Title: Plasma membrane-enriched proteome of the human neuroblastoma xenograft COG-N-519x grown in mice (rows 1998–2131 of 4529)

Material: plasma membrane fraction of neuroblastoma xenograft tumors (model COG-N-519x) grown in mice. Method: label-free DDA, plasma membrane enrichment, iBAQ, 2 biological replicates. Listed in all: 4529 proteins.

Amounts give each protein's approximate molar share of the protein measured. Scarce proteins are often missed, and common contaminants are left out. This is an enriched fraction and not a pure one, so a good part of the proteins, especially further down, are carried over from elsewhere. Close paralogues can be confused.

rank	gene	description	share (ppm)	seen_in	known_location
1998	FLNB	Filamin-B	32	2/2	cytoplasm and cell cortex
1999	PSMG3	Proteasome assembly chaperone 3	32	2/2	
2000	NBAS	NBAS subunit of NRZ tethering complex	31	2/2	cytoplasm and endoplasmic reticulum
2001	PRKAR1A	cAMP-dependent protein kinase type I-alpha regulatory subunit	31	2/2	cell membrane
2002	NPTN	Neuroplastin	31	2/2	cell membrane and postsynaptic density
2003	PPP2R2A	Serine/threonine-protein phosphatase 2A 55 kDa regulatory subunit B alpha isoform	31	2/2	
2004	FIBP	Acidic fibroblast growth factor intracellular-binding protein	31	2/2	nucleus and endomembrane system
2005	HSPA4L	Heat shock 70 kDa protein 4L	31	2/2	cytoplasm and nucleus
2006	ARMCX1	Armadillo repeat-containing X-linked protein 1	31	2/2	mitochondrion
2007	TOP2A	DNA topoisomerase 2-alpha	31	2/2	cytoplasm and nucleus
2008	ALG9	Alpha-1,2-mannosyltransferase ALG9	31	2/2	endoplasmic reticulum
2009	MFF	Mitochondrial fission factor	31	2/2	mitochondrion and peroxisome
2010	PCNP	PEST proteolytic signal-containing nuclear protein	31	2/2	nucleus
2011	DHODH	Dihydroorotate dehydrogenase (quinone), mitochondrial	31	2/2	mitochondrion
2012	RINT1	RAD50-interacting protein 1	31	2/2	cytoplasm and endoplasmic reticulum
2013	PEX11B	Peroxisomal membrane protein 11B	31	2/2	peroxisome
2014	NMD3	60S ribosomal export protein NMD3	31	2/2	cytoplasm and nucleus
2015	TMEM101	Transmembrane protein 101	31	1/2	membrane
2016	CDC42SE2	CDC42 small effector protein 2	31	1/2	cytoplasm and cytoskeleton
2017	RPL22L1	Ribosomal protein eL22-like	31	2/2	
2018	SEC23A	Protein transport protein Sec23A	31	2/2	cytoplasmic vesicle and copii-coated vesicle membrane
2019	PIGK	GPI-anchor transamidase	31	2/2	endoplasmic reticulum
2020	PHPT1	14 kDa phosphohistidine phosphatase	31	2/2	cytoplasm
2021	SMC1A	Structural maintenance of chromosomes protein 1A	31	2/2	nucleus and chromosome
2022	YIF1A	Protein YIF1A	31	2/2	endoplasmic reticulum and Golgi
2023	SNTB2	Beta-2-syntrophin	31	2/2	membrane and cytoplasmic vesicle
2024	NPLOC4	Nuclear protein localization protein 4 homolog	31	2/2	cytoplasm and cytosol
2025	DNAJB1	DnaJ homolog subfamily B member 1	30	2/2	cytoplasm and nucleus
2026	TMEM43	Transmembrane protein 43	30	2/2	endoplasmic reticulum and nucleus
2027	CUL1	Cullin-1	30	2/2	
2028	DKC1	H/ACA ribonucleoprotein complex subunit DKC1	30	2/2	nucleus and nucleolus
2029	RAB3GAP1	Rab3 GTPase-activating protein catalytic subunit	30	2/2	cytoplasm and endoplasmic reticulum
2030	MAN1B1	Endoplasmic reticulum mannosyl-oligosaccharide 1,2-alpha-mannosidase	30	2/2	endoplasmic reticulum
2031	AKAP8	A-kinase anchor protein 8	30	2/2	nucleus and nucleolus
2032	SUMF1	Formylglycine-generating enzyme	30	1/2	endoplasmic reticulum
2033	SLC9B2	Sodium/hydrogen exchanger 9B2	30	2/2	cell membrane and mitochondrion
2034	SEC31A	Protein transport protein Sec31A	30	2/2	cytoplasm and cytoplasmic vesicle
2035	SPARC	SPARC	30	2/2	secreted and extracellular space
2036	MYL9	Myosin regulatory light polypeptide 9	30	2/2	cytoplasm and cytoskeleton
2037	TBCC	Tubulin-specific chaperone C	30	2/2	cytoplasm
2038	POLR2L	DNA-directed RNA polymerases I, II, and III subunit RPABC5	30	2/2	nucleus and nucleolus
2039	MEST	Mesoderm-specific transcript homolog protein	30	2/2	endoplasmic reticulum
2040	PRPSAP2	Phosphoribosyl pyrophosphate synthase-associated protein 2	30	2/2	
2041	CUL3	Cullin-3	30	2/2	nucleus and Golgi
2042	PLPP3	Phospholipid phosphatase 3	30	2/2	cell membrane and basolateral cell membrane
2043	ITGA6	Integrin alpha-6	30	2/2	cell membrane
2044	EPS15L1	Epidermal growth factor receptor substrate 15-like 1	30	2/2	cell membrane and nucleus
2045	DNPH1	5-hydroxymethyl-dUMP N-hydrolase	30	2/2	cytoplasm and nucleus
2046	TAGLN3	Transgelin-3	30	2/2	
2047	MPC2	Mitochondrial pyruvate carrier 2	30	2/2	mitochondrion
2048	UNC119B	Protein unc-119 homolog B	30	2/2	cell projection and cilium
2049	VPS4A	Vacuolar protein sorting-associated protein 4A	30	2/2	late endosome membrane and midbody
2050	TNPO2	Transportin-2	29	2/2	cytoplasm and nucleus
2051	IFT25	Intraflagellar transport protein 25 homolog	29	2/2	cell projection and cilium
2052	ARL6IP4	ADP-ribosylation factor-like protein 6-interacting protein 4	29	2/2	nucleus and nucleolus
2053	NDUFB6	NADH dehydrogenase [ubiquinone] 1 beta subcomplex subunit 6	29	2/2	mitochondrion
2054	MCAM	Cell surface glycoprotein MUC18	29	2/2	membrane
2055	LRRC40	Leucine-rich repeat-containing protein 40	29	2/2	
2056	MPST	3-mercaptopyruvate sulfurtransferase	29	2/2	cytoplasm and mitochondrion
2057	SMARCA4	SWI/SNF-related matrix-associated actin-dependent regulator of chromatin subfamily A member 4	29	2/2	nucleus
2058	DLST	Dihydrolipoyllysine-residue succinyltransferase component of 2-oxoglutarate dehydrogenase complex, mitochondrial	29	2/2	mitochondrion and nucleus
2059	COX15	Heme A synthase COX15	29	2/2	mitochondrion
2060	SGPL1	Sphingosine-1-phosphate lyase 1	29	2/2	endoplasmic reticulum
2061	SON	Protein SON	29	2/2	nucleus
2062	RRM2	Ribonucleoside-diphosphate reductase subunit M2	29	2/2	cytoplasm and nucleus
2063	IGLON5	IgLON family member 5	29	2/2	secreted
2064	EIF4E	Eukaryotic translation initiation factor 4E	29	2/2	cytoplasm and p-body
2065	ADISSP	Adipose-secreted signaling protein	29	2/2	secreted
2066	NCAPH	Condensin complex subunit 2	29	2/2	nucleus and cytoplasm
2067	AOC3	Amine oxidase [copper-containing] 3	29	2/2	cell membrane
2068	CNRIP1	CB1 cannabinoid receptor-interacting protein 1	29	2/2	
2069	MRTO4	mRNA turnover protein 4 homolog	29	2/2	nucleus and nucleolus
2070	GBA1	Lysosomal acid glucosylceramidase	29	2/2	lysosome
2071	POLR1D	DNA-directed RNA polymerases I and III subunit RPAC2	29	2/2	nucleus and nucleolus
2072	VPS37B	Vacuolar protein sorting-associated protein 37B	29	2/2	late endosome membrane
2073	CEPT1	Choline/ethanolaminephosphotransferase 1	29	2/2	endoplasmic reticulum and nucleus
2074	ITGB3	Integrin beta-3	29	2/2	cell membrane and cell projection
2075	TNFRSF19	Tumor necrosis factor receptor superfamily member 19	29	2/2	membrane
2076	WDR5	WD repeat-containing protein 5	29	2/2	nucleus
2077	GLRX5	Glutaredoxin-related protein 5, mitochondrial	28	2/2	mitochondrion
2078	SLC39A1	Zinc transporter ZIP1	28	2/2	cell membrane and endoplasmic reticulum
2079	MYL1	Myosin light chain 1/3, skeletal muscle isoform	28	1/2	
2080	AP3M1	AP-3 complex subunit mu-1	28	2/2	Golgi and cytoplasmic vesicle membrane
2081	DYNLT1	Dynein light chain Tctex-type 1	28	2/2	Golgi and cytoplasm
2082	LEPROTL1	Leptin receptor overlapping transcript-like 1	28	2/2	membrane
2083	STRA6	Receptor for retinol uptake STRA6	28	1/2	cell membrane
2084	SLC1A4	Neutral amino acid transporter A	28	2/2	membrane and melanosome
2085	ACE	Angiotensin-converting enzyme	28	2/2	cell membrane and cytoplasm
2086	SAAL1	Protein SAAL1	28	2/2	nucleus
2087	HDAC2	Histone deacetylase 2	28	2/2	nucleus and cytoplasm
2088	DIPK2A	Divergent protein kinase domain 2A	28	2/2	cytoplasmic vesicle and copi-coated vesicle
2089	ARFIP1	Arfaptin-1	28	2/2	Golgi
2090	PSMB7	Proteasome subunit beta type-7	28	2/2	cytoplasm and nucleus
2091	AGPAT5	1-acyl-sn-glycerol-3-phosphate acyltransferase epsilon	28	2/2	endoplasmic reticulum and nucleus
2092	WDR12	Ribosome biogenesis protein WDR12	28	2/2	nucleus and nucleolus
2093	GNG8	Guanine nucleotide-binding protein G(I)/G(S)/G(O) subunit gamma-8	28	1/2	cell membrane
2094	FKBP5	Peptidyl-prolyl cis-trans isomerase FKBP5	28	2/2	cytoplasm and nucleus
2095	TRAPPC3	Trafficking protein particle complex subunit 3	28	2/2	Golgi and endoplasmic reticulum
2096	PSMC3	26S proteasome regulatory subunit 6A	28	2/2	cytoplasm and nucleus
2097	NUP107	Nuclear pore complex protein Nup107	28	2/2	nucleus and nuclear pore complex
2098	PPP2R5E	Serine/threonine-protein phosphatase 2A 56 kDa regulatory subunit epsilon isoform	28	2/2	cytoplasm
2099	RAB27B	Ras-related protein Rab-27B	28	2/2	membrane and late endosome
2100	CD276	CD276 antigen	28	2/2	membrane
2101	ATL3	Atlastin-3	28	2/2	endoplasmic reticulum
2102	MACROD1	ADP-ribose glycohydrolase MACROD1	28	2/2	nucleus
2103	MRPS25	Small ribosomal subunit protein mS25	28	2/2	mitochondrion
2104	C1GALT1C1	C1GALT1-specific chaperone 1	28	2/2	membrane
2105	DPY19L1	Protein C-mannosyl-transferase DPY19L1	28	2/2	endoplasmic reticulum
2106	MRPL13	Large ribosomal subunit protein uL13m	28	2/2	mitochondrion
2107	TANC2	Protein TANC2	28	2/2	cell projection and dendritic spine
2108	MANEA	Glycoprotein endo-alpha-1,2-mannosidase	28	2/2	Golgi
2109	MAPRE2	Microtubule-associated protein RP/EB family member 2	28	2/2	cytoplasm and cytoskeleton
2110	SLC2A3	Solute carrier family 2, facilitated glucose transporter member 3	28	2/2	cell membrane and perikaryon
2111	FARSA	Phenylalanine--tRNA ligase alpha subunit	28	2/2	cytoplasm
2112	SPC24	Kinetochore protein Spc24	27	2/2	nucleus and chromosome
2113	DDR2	Discoidin domain-containing receptor 2	27	2/2	cell membrane
2114	TMTC3	Protein O-mannosyl-transferase TMTC3	27	2/2	membrane and endoplasmic reticulum
2115	SMARCC1	SWI/SNF complex subunit SMARCC1	27	2/2	nucleus and cytoplasm
2116	CD99L2	CD99 antigen-like protein 2	27	2/2	cell membrane and cell junction
2117	PCYOX1	Prenylcysteine oxidase 1	27	2/2	lysosome
2118	SLC27A4	Long-chain fatty acid transport protein 4	27	2/2	endoplasmic reticulum
2119	AP1G1	AP-1 complex subunit gamma-1	27	2/2	Golgi and cytoplasmic vesicle
2120	TMEM106B	Transmembrane protein 106B	27	2/2	late endosome membrane and lysosome
2121	SUMF2	Inactive C-alpha-formylglycine-generating enzyme 2	27	2/2	endoplasmic reticulum
2122	YARS1	Tyrosine--tRNA ligase, cytoplasmic	27	2/2	cytoplasm and nucleus
2123	GADD45GIP1	Large ribosomal subunit protein mL64	27	2/2	mitochondrion and nucleus
2124	TCTA	T-cell leukemia translocation-altered gene protein	27	1/2	membrane
2125	SNX6	Sorting nexin-6	27	2/2	early endosome and early endosome membrane
2126	CDKN1C	Cyclin-dependent kinase inhibitor 1C	27	2/2	nucleus
2127	DNAAF5	Dynein axonemal assembly factor 5	27	2/2	cytoplasm and dynein axonemal particle
2128	EMC10	ER membrane protein complex subunit 10	27	2/2	endoplasmic reticulum and secreted
2129	CHMP1B	Charged multivesicular body protein 1b	27	1/2	cytoplasm and cytosol
2130	CRTAP	Cartilage-associated protein	27	1/2	secreted and extracellular space
2131	SPTA1	Spectrin alpha chain, erythrocytic 1	27	2/2	cytoplasm and cytoskeleton